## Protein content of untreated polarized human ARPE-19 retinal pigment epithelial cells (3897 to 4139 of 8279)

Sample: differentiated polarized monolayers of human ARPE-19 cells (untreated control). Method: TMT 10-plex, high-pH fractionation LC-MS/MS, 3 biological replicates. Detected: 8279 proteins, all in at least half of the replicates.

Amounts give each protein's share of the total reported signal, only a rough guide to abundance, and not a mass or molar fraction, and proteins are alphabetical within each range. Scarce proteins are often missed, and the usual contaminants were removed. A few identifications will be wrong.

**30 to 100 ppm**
{"gene_name": "ABCB6", "protein_id": "Q9NP58", "name": "ATP-binding cassette sub-family B member 6"}
{"gene_name": "ABCD1", "protein_id": "P33897", "name": "ATP-binding cassette sub-family D member 1"}
{"gene_name": "ABLIM3", "protein_id": "O94929", "name": "Actin-binding LIM protein 3"}
{"gene_name": "ADAMTS12", "protein_id": "P58397", "name": "A disintegrin and metalloproteinase with thrombospondin motifs 12"}
{"gene_name": "AGPAT1", "protein_id": "Q99943", "name": "1-acyl-sn-glycerol-3-phosphate acyltransferase alpha"}
{"gene_name": "ALAD", "protein_id": "P13716", "name": "Delta-aminolevulinic acid dehydratase"}
{"gene_name": "ALF", "protein_id": "Q53S48", "name": "Protein STON1-GTF2A1L"}
{"gene_name": "ALG6", "protein_id": "A2A2G4", "name": "Dolichyl pyrophosphate Man9GlcNAc2 alpha-1,3-glucosyltransferase"}
{"gene_name": "ANKRD50", "protein_id": "Q9ULJ7", "name": "Ankyrin repeat domain-containing protein 50"}
{"gene_name": "ANKS1A", "protein_id": "Q92625", "name": "Ankyrin repeat and SAM domain-containing protein 1A"}
{"gene_name": "ANOS1", "protein_id": "P23352", "name": "Anosmin-1"}
{"gene_name": "ARB2A", "protein_id": "Q8WUF8", "name": "Cotranscriptional regulator ARB2A"}
{"gene_name": "AS3MT", "protein_id": "Q9HBK9", "name": "Arsenite methyltransferase"}
{"gene_name": "ATG9A", "protein_id": "Q7Z3C6", "name": "Autophagy-related protein 9A"}
{"gene_name": "ATP5MG", "protein_id": "O75964", "name": "ATP synthase F(0) complex subunit g, mitochondrial"}
{"gene_name": "AUH", "protein_id": "Q13825", "name": "Methylglutaconyl-CoA hydratase, mitochondrial"}
{"gene_name": "BABAM1", "protein_id": "Q9NWV8", "name": "BRISC and BRCA1-A complex member 1"}
{"gene_name": "BACC1", "protein_id": "Q8IXM2", "name": "BPTF-associated chromatin complex component 1"}
{"gene_name": "BCCIP", "protein_id": "Q9P287", "name": "BRCA2 and CDKN1A-interacting protein"}
{"gene_name": "BCL10", "protein_id": "O95999", "name": "B-cell lymphoma/leukemia 10"}
{"gene_name": "BECN1", "protein_id": "Q14457", "name": "Beclin-1"}
{"gene_name": "BIN3", "protein_id": "Q9NQY0", "name": "Bridging integrator 3"}
{"gene_name": "BLVRB", "protein_id": "P30043", "name": "Flavin reductase (NADPH)"}
{"gene_name": "BNIP3L", "protein_id": "A0A087WVL5", "name": "BCL2/adenovirus E1B 19 kDa protein-interacting protein 3-like"}
{"gene_name": "BRCC3", "protein_id": "P46736", "name": "Lys-63-specific deubiquitinase BRCC36"}
{"gene_name": "BRD7", "protein_id": "Q9NPI1", "name": "Bromodomain-containing protein 7"}
{"gene_name": "BRK1", "protein_id": "Q8WUW1", "name": "Protein BRICK1"}
{"gene_name": "C18orf32", "protein_id": "Q8TCD1", "name": "UPF0729 protein C18orf32"}
{"gene_name": "C6orf132", "protein_id": "Q5T0Z8", "name": "Uncharacterized protein C6orf132"}
{"gene_name": "CAAP1", "protein_id": "Q9H8G2", "name": "Caspase activity and apoptosis inhibitor 1"}
{"gene_name": "CASC3", "protein_id": "O15234", "name": "Protein CASC3"}
{"gene_name": "CASP6", "protein_id": "P55212", "name": "Caspase-6"}
{"gene_name": "CBFB", "protein_id": "Q13951", "name": "Core-binding factor subunit beta"}
{"gene_name": "CCDC127", "protein_id": "Q96BQ5", "name": "Coiled-coil domain-containing protein 127"}
{"gene_name": "CCDC134", "protein_id": "Q9H6E4", "name": "Coiled-coil domain-containing protein 134"}
{"gene_name": "CCDC43", "protein_id": "Q86WV7", "name": "CCDC43 protein"}
{"gene_name": "CCDC85C", "protein_id": "A6NKD9", "name": "Coiled-coil domain-containing protein 85C"}
{"gene_name": "CD82", "protein_id": "P27701", "name": "CD82 antigen"}
{"gene_name": "CDC37L1", "protein_id": "Q7L3B6", "name": "Hsp90 co-chaperone Cdc37-like 1"}
{"gene_name": "CDKAL1", "protein_id": "Q5VV42", "name": "Threonylcarbamoyladenosine tRNA methylthiotransferase"}
{"gene_name": "CEP131", "protein_id": "Q9UPN4", "name": "Centrosomal protein of 131 kDa"}
{"gene_name": "CEP135", "protein_id": "Q66GS9", "name": "Centrosomal protein of 135 kDa"}
{"gene_name": "CERCAM", "protein_id": "Q5T4B2", "name": "Inactive glycosyltransferase 25 family member 3"}
{"gene_name": "CHUK", "protein_id": "O15111", "name": "Inhibitor of nuclear factor kappa-B kinase subunit alpha"}
{"gene_name": "CNOT11", "protein_id": "Q9UKZ1", "name": "CCR4-NOT transcription complex subunit 11"}
{"gene_name": "CNOT4", "protein_id": "O95628", "name": "CCR4-NOT transcription complex subunit 4"}
{"gene_name": "COA7", "protein_id": "Q96BR5", "name": "Cytochrome c oxidase assembly factor 7"}
{"gene_name": "COG8", "protein_id": "Q96MW5", "name": "Conserved oligomeric Golgi complex subunit 8"}
{"gene_name": "CSTB", "protein_id": "P04080", "name": "Cystatin-B"}
{"gene_name": "DARS2", "protein_id": "Q6PI48", "name": "Aspartate--tRNA ligase, mitochondrial"}
{"gene_name": "DCAF6", "protein_id": "Q58WW2", "name": "DDB1- and CUL4-associated factor 6"}
{"gene_name": "DEGS1", "protein_id": "O15121", "name": "Sphingolipid delta(4)-desaturase DES1"}
{"gene_name": "DHFR", "protein_id": "P00374", "name": "Dihydrofolate reductase"}
{"gene_name": "DNAJB14", "protein_id": "Q8TBM8", "name": "DnaJ homolog subfamily B member 14"}
{"gene_name": "DNAJC25", "protein_id": "Q9H1X3", "name": "DnaJ homolog subfamily C member 25"}
{"gene_name": "DRAP1", "protein_id": "C9JCC6", "name": "Dr1-associated corepressor"}
{"gene_name": "DSC2", "protein_id": "Q02487", "name": "Desmocollin-2"}
{"gene_name": "DVL3", "protein_id": "Q92997", "name": "Segment polarity protein dishevelled homolog DVL-3"}
{"gene_name": "DYNLL2", "protein_id": "Q96FJ2", "name": "Dynein light chain 2, cytoplasmic"}
{"gene_name": "DYRK1A", "protein_id": "Q13627", "name": "Dual specificity tyrosine-phosphorylation-regulated kinase 1A"}
{"gene_name": "E9PCH4", "protein_id": "E9PCH4", "name": "Rap guanine nucleotide exchange factor 6"}
{"gene_name": "ELP3", "protein_id": "Q9H9T3", "name": "Elongator complex protein 3"}
{"gene_name": "EMC10", "protein_id": "M0R2A0", "name": "ER membrane protein complex subunit 10"}
{"gene_name": "EML2", "protein_id": "O95834", "name": "Echinoderm microtubule-associated protein-like 2"}
{"gene_name": "ENY2", "protein_id": "Q9NPA8", "name": "Transcription and mRNA export factor ENY2"}
{"gene_name": "EPN2", "protein_id": "O95208", "name": "Epsin-2"}
{"gene_name": "ERG28", "protein_id": "Q9UKR5", "name": "Ergosterol biosynthetic protein 28 homolog"}
{"gene_name": "EXOSC3", "protein_id": "Q9NQT5", "name": "Exosome complex component RRP40"}
{"gene_name": "FIS1", "protein_id": "Q9Y3D6", "name": "Mitochondrial fission 1 protein"}
{"gene_name": "FKBP14", "protein_id": "Q9NWM8", "name": "Peptidyl-prolyl cis-trans isomerase FKBP14"}
{"gene_name": "FKBP7", "protein_id": "Q9Y680", "name": "Peptidyl-prolyl cis-trans isomerase FKBP7"}
{"gene_name": "FZD2", "protein_id": "Q14332", "name": "Frizzled-2"}
{"gene_name": "GALM", "protein_id": "Q96C23", "name": "Galactose mutarotase"}
{"gene_name": "GLRX5", "protein_id": "Q86SX6", "name": "Glutaredoxin-related protein 5, mitochondrial"}
{"gene_name": "GLUL", "protein_id": "P15104", "name": "Glutamine synthetase"}
{"gene_name": "GOLGA7", "protein_id": "Q7Z5G4", "name": "Golgin subfamily A member 7"}
{"gene_name": "GPAA1", "protein_id": "O43292", "name": "GPI-anchor transamidase component GPAA1"}
{"gene_name": "GPAT4", "protein_id": "Q86UL3", "name": "Glycerol-3-phosphate acyltransferase 4"}
{"gene_name": "GTF2E1", "protein_id": "P29083", "name": "General transcription factor IIE subunit 1"}
{"gene_name": "GTF3C2", "protein_id": "Q8WUA4", "name": "General transcription factor 3C polypeptide 2"}
{"gene_name": "GYG1", "protein_id": "P46976", "name": "Glycogenin-1"}
{"gene_name": "H1-2", "protein_id": "P16403", "name": "Histone H1.2"}
{"gene_name": "HHIPL1", "protein_id": "Q96JK4", "name": "HHIP-like protein 1"}
{"gene_name": "HLA-E", "protein_id": "P13747", "name": "HLA class I histocompatibility antigen, alpha chain E"}
{"gene_name": "HMG20A", "protein_id": "Q9NP66", "name": "High mobility group protein 20A"}
{"gene_name": "HSPA12A", "protein_id": "O43301", "name": "Heat shock 70 kDa protein 12A"}
{"gene_name": "HSPA14", "protein_id": "Q0VDF9", "name": "Heat shock 70 kDa protein 14"}
{"gene_name": "IAH1", "protein_id": "Q2TAA2", "name": "Isoamyl acetate-hydrolyzing esterase 1 homolog"}
{"gene_name": "IFT140", "protein_id": "Q96RY7", "name": "Intraflagellar transport protein 140 homolog"}
{"gene_name": "IMP4", "protein_id": "Q96G21", "name": "U3 small nucleolar ribonucleoprotein protein IMP4"}
{"gene_name": "INPP5K", "protein_id": "Q9BT40", "name": "Inositol polyphosphate 5-phosphatase K"}
{"gene_name": "INTS2", "protein_id": "Q9H0H0", "name": "Integrator complex subunit 2"}
{"gene_name": "JAG1", "protein_id": "P78504", "name": "Protein jagged-1"}
{"gene_name": "KAT8", "protein_id": "Q9H7Z6", "name": "Histone acetyltransferase KAT8"}
{"gene_name": "KATNB1", "protein_id": "Q9BVA0", "name": "Katanin p80 WD40 repeat-containing subunit B1"}
{"gene_name": "KIF11", "protein_id": "P52732", "name": "Kinesin-like protein KIF11"}
{"gene_name": "KIF20A", "protein_id": "O95235", "name": "Kinesin-like protein KIF20A"}
{"gene_name": "KIF4A", "protein_id": "O95239", "name": "Chromosome-associated kinesin KIF4A"}
{"gene_name": "LAMTOR2", "protein_id": "Q9Y2Q5", "name": "Ragulator complex protein LAMTOR2"}
{"gene_name": "LCMT1", "protein_id": "Q9UIC8", "name": "Leucine carboxyl methyltransferase 1"}
{"gene_name": "LLPH", "protein_id": "Q9BRT6", "name": "Protein LLP homolog"}
{"gene_name": "LPCAT1", "protein_id": "Q8NF37", "name": "Lysophosphatidylcholine acyltransferase 1"}
{"gene_name": "LRRC8E", "protein_id": "Q6NSJ5", "name": "Volume-regulated anion channel subunit LRRC8E"}
{"gene_name": "LRWD1", "protein_id": "Q9UFC0", "name": "Leucine-rich repeat and WD repeat-containing protein 1"}
{"gene_name": "LSM8", "protein_id": "O95777", "name": "U6 snRNA-associated Sm-like protein LSm8"}
{"gene_name": "LYPLA1", "protein_id": "O75608", "name": "Acyl-protein thioesterase 1"}
{"gene_name": "LZTS2", "protein_id": "Q9BRK4", "name": "Leucine zipper putative tumor suppressor 2"}
{"gene_name": "MACO1", "protein_id": "Q8N5G2", "name": "Macoilin"}
{"gene_name": "MAIP1", "protein_id": "Q8WWC4", "name": "m-AAA protease-interacting protein 1, mitochondrial"}
{"gene_name": "MAST4", "protein_id": "O15021", "name": "Microtubule-associated serine/threonine-protein kinase 4"}
{"gene_name": "MCUB", "protein_id": "Q9NWR8", "name": "Calcium uniporter regulatory subunit MCUb, mitochondrial"}
{"gene_name": "MEGF9", "protein_id": "Q9H1U4", "name": "Multiple epidermal growth factor-like domains protein 9"}
{"gene_name": "METTL26", "protein_id": "Q96S19", "name": "Methyltransferase-like 26"}
{"gene_name": "MGME1", "protein_id": "Q9BQP7", "name": "Mitochondrial genome maintenance exonuclease 1"}
{"gene_name": "MGST3", "protein_id": "Q5VV89", "name": "Microsomal glutathione S-transferase 3"}
{"gene_name": "MIDEAS", "protein_id": "Q6PJG2", "name": "Mitotic deacetylase-associated SANT domain protein"}
{"gene_name": "MKRN2", "protein_id": "Q9H000", "name": "E3 ubiquitin-protein ligase makorin-2"}
{"gene_name": "MNAT1", "protein_id": "P51948", "name": "CDK-activating kinase assembly factor MAT1"}
{"gene_name": "MOB1B", "protein_id": "Q7L9L4", "name": "MOB kinase activator 1B"}
{"gene_name": "MRPL12", "protein_id": "P52815", "name": "Large ribosomal subunit protein bL12m"}
{"gene_name": "MRPL17", "protein_id": "Q9NRX2", "name": "Large ribosomal subunit protein bL17m"}
{"gene_name": "MRPL43", "protein_id": "Q8N983", "name": "Large ribosomal subunit protein mL43"}
{"gene_name": "MRPL44", "protein_id": "Q9H9J2", "name": "Large ribosomal subunit protein mL44"}
{"gene_name": "MRPL48", "protein_id": "Q96GC5", "name": "Large ribosomal subunit protein mL48"}
{"gene_name": "MRPL58", "protein_id": "Q14197", "name": "Large ribosomal subunit protein mL62"}
{"gene_name": "MRPS30", "protein_id": "Q9NP92", "name": "Large ribosomal subunit protein mL65"}
{"gene_name": "MRPS34", "protein_id": "C9JJ19", "name": "28S ribosomal protein S34, mitochondrial"}
{"gene_name": "MTA3", "protein_id": "Q9BTC8", "name": "Metastasis-associated protein MTA3"}
{"gene_name": "MTPAP", "protein_id": "Q9NVV4", "name": "Poly(A) RNA polymerase, mitochondrial"}
{"gene_name": "NACC1", "protein_id": "Q96RE7", "name": "Nucleus accumbens-associated protein 1"}
{"gene_name": "NDUFB8", "protein_id": "O95169", "name": "NADH dehydrogenase [ubiquinone] 1 beta subcomplex subunit 8, mitochondrial"}
{"gene_name": "NFIB", "protein_id": "Q5VW26", "name": "Nuclear factor 1"}
{"gene_name": "NFIX", "protein_id": "Q14938", "name": "Nuclear factor 1 X-type"}
{"gene_name": "NFU1", "protein_id": "Q9UMS0", "name": "NFU1 iron-sulfur cluster scaffold homolog, mitochondrial"}
{"gene_name": "NIF3L1", "protein_id": "Q9GZT8", "name": "NIF3-like protein 1"}
{"gene_name": "NIP7", "protein_id": "Q9Y221", "name": "60S ribosome subunit biogenesis protein NIP7 homolog"}
{"gene_name": "NIT1", "protein_id": "Q86X76", "name": "Deaminated glutathione amidase"}
{"gene_name": "NLE1", "protein_id": "Q9NVX2", "name": "Notchless protein homolog 1"}
{"gene_name": "NME7", "protein_id": "Q9Y5B8", "name": "Nucleoside diphosphate kinase homolog 7"}
{"gene_name": "NT5C3A", "protein_id": "Q9H0P0", "name": "Cytosolic 5'-nucleotidase 3A"}
{"gene_name": "NUDT9", "protein_id": "Q9BW91", "name": "ADP-ribose pyrophosphatase, mitochondrial"}
{"gene_name": "NVL", "protein_id": "O15381", "name": "Nuclear valosin-containing protein-like"}
{"gene_name": "OAS3", "protein_id": "Q9Y6K5", "name": "2'-5'-oligoadenylate synthase 3"}
{"gene_name": "OGFOD3", "protein_id": "Q6PK18", "name": "2-oxoglutarate and iron-dependent oxygenase domain-containing protein 3"}
{"gene_name": "OPHN1", "protein_id": "O60890", "name": "Oligophrenin-1"}
{"gene_name": "ORC3", "protein_id": "Q9UBD5", "name": "Origin recognition complex subunit 3"}
{"gene_name": "OSBP2", "protein_id": "Q969R2", "name": "Oxysterol-binding protein 2"}
{"gene_name": "PATL1", "protein_id": "Q86TB9", "name": "Protein PAT1 homolog 1"}
{"gene_name": "PCBP4", "protein_id": "P57723", "name": "Poly(rC)-binding protein 4"}
{"gene_name": "PCMTD1", "protein_id": "Q96MG8", "name": "Protein-L-isoaspartate O-methyltransferase domain-containing protein 1"}
{"gene_name": "PECR", "protein_id": "Q9BY49", "name": "Peroxisomal trans-2-enoyl-CoA reductase"}
{"gene_name": "PFKFB2", "protein_id": "O60825", "name": "6-phosphofructo-2-kinase/fructose-2,6-bisphosphatase 2"}
{"gene_name": "PLGRKT", "protein_id": "Q9HBL7", "name": "Plasminogen receptor (KT)"}
{"gene_name": "PLXNA3", "protein_id": "P51805", "name": "Plexin-A3"}
{"gene_name": "POLR1G", "protein_id": "O15446", "name": "DNA-directed RNA polymerase I subunit RPA34"}
{"gene_name": "POLR2C", "protein_id": "P19387", "name": "DNA-directed RNA polymerase II subunit RPB3"}
{"gene_name": "POLR3C", "protein_id": "Q9BUI4", "name": "DNA-directed RNA polymerase III subunit RPC3"}
{"gene_name": "POTEI", "protein_id": "P0CG38", "name": "POTE ankyrin domain family member I"}
{"gene_name": "PPAN", "protein_id": "Q9NQ55", "name": "Suppressor of SWI4 1 homolog"}
{"gene_name": "PPIE", "protein_id": "Q9UNP9", "name": "Peptidyl-prolyl cis-trans isomerase E"}
{"gene_name": "PPP2R5A", "protein_id": "Q15172", "name": "Serine/threonine-protein phosphatase 2A 56 kDa regulatory subunit alpha isoform"}
{"gene_name": "PRNP", "protein_id": "P04156", "name": "Major prion protein"}
{"gene_name": "PRPSAP1", "protein_id": "Q14558", "name": "Phosphoribosyl pyrophosphate synthase-associated protein 1"}
{"gene_name": "PTDSS1", "protein_id": "P48651", "name": "Phosphatidylserine synthase 1"}
{"gene_name": "PTTG1IP", "protein_id": "P53801", "name": "Pituitary tumor-transforming gene 1 protein-interacting protein"}
{"gene_name": "RAB27A", "protein_id": "P51159", "name": "Ras-related protein Rab-27A"}
{"gene_name": "RABGGTB", "protein_id": "P53611", "name": "Geranylgeranyl transferase type-2 subunit beta"}
{"gene_name": "RABL3", "protein_id": "Q5HYI8", "name": "Rab-like protein 3"}
{"gene_name": "RAP1A", "protein_id": "P62834", "name": "Ras-related protein Rap-1A"}
{"gene_name": "RASA3", "protein_id": "Q14644", "name": "Ras GTPase-activating protein 3"}
{"gene_name": "RBM33", "protein_id": "Q96EV2", "name": "RNA-binding protein 33"}
{"gene_name": "RBM45", "protein_id": "Q8IUH3", "name": "RNA-binding protein 45"}
{"gene_name": "RBPMS", "protein_id": "Q93062", "name": "RNA-binding protein with multiple splicing"}
{"gene_name": "RCOR1", "protein_id": "Q9UKL0", "name": "REST corepressor 1"}
{"gene_name": "RFX5", "protein_id": "P48382", "name": "DNA-binding protein RFX5"}
{"gene_name": "RGS10", "protein_id": "O43665", "name": "Regulator of G-protein signaling 10"}
{"gene_name": "RHBDF1", "protein_id": "Q96CC6", "name": "Inactive rhomboid protein 1"}
{"gene_name": "RHOC", "protein_id": "P08134", "name": "Rho-related GTP-binding protein RhoC"}
{"gene_name": "RIDA", "protein_id": "P52758", "name": "2-iminobutanoate/2-iminopropanoate deaminase"}
{"gene_name": "RNASEH2A", "protein_id": "O75792", "name": "Ribonuclease H2 subunit A"}
{"gene_name": "RPP30", "protein_id": "P78346", "name": "Ribonuclease P protein subunit p30"}
{"gene_name": "RRP7A", "protein_id": "Q9Y3A4", "name": "Ribosomal RNA-processing protein 7 homolog A"}
{"gene_name": "RUFY2", "protein_id": "Q8WXA3", "name": "RUN and FYVE domain-containing protein 2"}
{"gene_name": "RUNX1", "protein_id": "Q01196", "name": "Runt-related transcription factor 1"}
{"gene_name": "RXRB", "protein_id": "P28702", "name": "Retinoic acid receptor RXR-beta"}
{"gene_name": "SARAF", "protein_id": "Q96BY9", "name": "Store-operated calcium entry-associated regulatory factor"}
{"gene_name": "SDC2", "protein_id": "P34741", "name": "Syndecan-2"}
{"gene_name": "SDF2L1", "protein_id": "Q9HCN8", "name": "Stromal cell-derived factor 2-like protein 1"}
{"gene_name": "SEPT5", "protein_id": "G3XAH0", "name": "HCG2002594, isoform CRA_c"}
{"gene_name": "SETD7", "protein_id": "Q8WTS6", "name": "Histone-lysine N-methyltransferase SETD7"}
{"gene_name": "SF3B5", "protein_id": "Q9BWJ5", "name": "Splicing factor 3B subunit 5"}
{"gene_name": "SFSWAP", "protein_id": "Q12872", "name": "Splicing factor, suppressor of white-apricot homolog"}
{"gene_name": "SHC1", "protein_id": "P29353", "name": "SHC-transforming protein 1"}
{"gene_name": "SLC30A7", "protein_id": "Q8NEW0", "name": "Zinc transporter 7"}
{"gene_name": "SLC38A1", "protein_id": "F8VX04", "name": "Sodium-coupled neutral amino acid transporter 1"}
{"gene_name": "SMARCD1", "protein_id": "Q96GM5", "name": "SWI/SNF-related matrix-associated actin-dependent regulator of chromatin subfamily D member 1"}
{"gene_name": "SMG9", "protein_id": "Q9H0W8", "name": "Nonsense-mediated mRNA decay factor SMG9"}
{"gene_name": "SMN1", "protein_id": "E7EQZ4", "name": "Survival motor neuron protein"}
{"gene_name": "SNX25", "protein_id": "Q9H3E2", "name": "Sorting nexin-25"}
{"gene_name": "SPAG7", "protein_id": "O75391", "name": "Sperm-associated antigen 7"}
{"gene_name": "SPIN1", "protein_id": "Q9Y657", "name": "Spindlin-1"}
{"gene_name": "STIM2", "protein_id": "Q9P246", "name": "Stromal interaction molecule 2"}
{"gene_name": "STX16", "protein_id": "O14662", "name": "Syntaxin-16"}
{"gene_name": "STXBP6", "protein_id": "Q8NFX7", "name": "Syntaxin-binding protein 6"}
{"gene_name": "SUMF1", "protein_id": "Q8NBK3", "name": "Formylglycine-generating enzyme"}
{"gene_name": "SURF4", "protein_id": "O15260", "name": "Surfeit locus protein 4"}
{"gene_name": "TAX1BP3", "protein_id": "O14907", "name": "Tax1-binding protein 3"}
{"gene_name": "TBC1D10A", "protein_id": "Q9BXI6", "name": "TBC1 domain family member 10A"}
{"gene_name": "TBC1D17", "protein_id": "Q9HA65", "name": "TBC1 domain family member 17"}
{"gene_name": "TCAF2", "protein_id": "A6NFQ2", "name": "TRPM8 channel-associated factor 2"}
{"gene_name": "TELO2", "protein_id": "Q9Y4R8", "name": "Telomere length regulation protein TEL2 homolog"}
{"gene_name": "THADA", "protein_id": "Q6YHU6", "name": "tRNA (32-2'-O)-methyltransferase regulator THADA"}
{"gene_name": "THUMPD3", "protein_id": "Q9BV44", "name": "tRNA (guanine(6)-N(2))-methyltransferase THUMP3"}
{"gene_name": "TIA1", "protein_id": "P31483", "name": "Cytotoxic granule associated RNA binding protein TIA1"}
{"gene_name": "TIMM13", "protein_id": "Q9Y5L4", "name": "Mitochondrial import inner membrane translocase subunit Tim13"}
{"gene_name": "TIMM9", "protein_id": "Q9Y5J7", "name": "Mitochondrial import inner membrane translocase subunit Tim9"}
{"gene_name": "TIMMDC1", "protein_id": "Q9NPL8", "name": "Complex I assembly factor TIMMDC1, mitochondrial"}
{"gene_name": "TMEM230", "protein_id": "Q96A57", "name": "Transmembrane protein 230"}
{"gene_name": "TMEM98", "protein_id": "Q9Y2Y6", "name": "Transmembrane protein 98"}
{"gene_name": "TNFRSF10B", "protein_id": "O14763", "name": "Tumor necrosis factor receptor superfamily member 10B"}
{"gene_name": "TNRC6B", "protein_id": "Q9UPQ9", "name": "Trinucleotide repeat-containing gene 6B protein"}
{"gene_name": "TPX2", "protein_id": "Q9ULW0", "name": "Targeting protein for Xklp2"}
{"gene_name": "TRMT112", "protein_id": "Q9UI30", "name": "Multifunctional methyltransferase subunit TRM112-like protein"}
{"gene_name": "TSC1", "protein_id": "Q92574", "name": "Hamartin"}
{"gene_name": "TTC19", "protein_id": "Q6DKK2", "name": "Tetratricopeptide repeat protein 19, mitochondrial"}
{"gene_name": "TUBB4A", "protein_id": "P04350", "name": "Tubulin beta-4A chain"}
{"gene_name": "UBL4A", "protein_id": "P11441", "name": "Ubiquitin-like protein 4A"}
{"gene_name": "UBN1", "protein_id": "Q9NPG3", "name": "Ubinuclein-1"}
{"gene_name": "UBXN1", "protein_id": "Q04323", "name": "UBX domain-containing protein 1"}
{"gene_name": "UNC13B", "protein_id": "B1AM27", "name": "Protein unc-13 homolog B"}
{"gene_name": "USP11", "protein_id": "P51784", "name": "Ubiquitin carboxyl-terminal hydrolase 11"}
{"gene_name": "VPS25", "protein_id": "Q9BRG1", "name": "Vacuolar protein-sorting-associated protein 25"}
{"gene_name": "WBP4", "protein_id": "O75554", "name": "WW domain-binding protein 4"}
{"gene_name": "WDR13", "protein_id": "Q9H1Z4", "name": "WD repeat-containing protein 13"}
{"gene_name": "WDR6", "protein_id": "A0A087X295", "name": "WD repeat-containing protein 6"}
{"gene_name": "WIPI2", "protein_id": "Q9Y4P8", "name": "WD repeat domain phosphoinositide-interacting protein 2"}
{"gene_name": "XIAP", "protein_id": "P98170", "name": "E3 ubiquitin-protein ligase XIAP"}
{"gene_name": "ZBTB20", "protein_id": "Q9HC78", "name": "Zinc finger and BTB domain-containing protein 20"}
{"gene_name": "ZGPAT", "protein_id": "Q8N5A5", "name": "Zinc finger CCCH-type with G patch domain-containing protein"}
{"gene_name": "ZHX3", "protein_id": "Q9H4I2", "name": "Zinc fingers and homeoboxes protein 3"}
{"gene_name": "ZNF462", "protein_id": "Q96JM2", "name": "Zinc finger protein 462"}
{"gene_name": "ZNF592", "protein_id": "Q92610", "name": "Zinc finger protein 592"}
{"gene_name": "ZNF609", "protein_id": "O15014", "name": "Zinc finger protein 609"}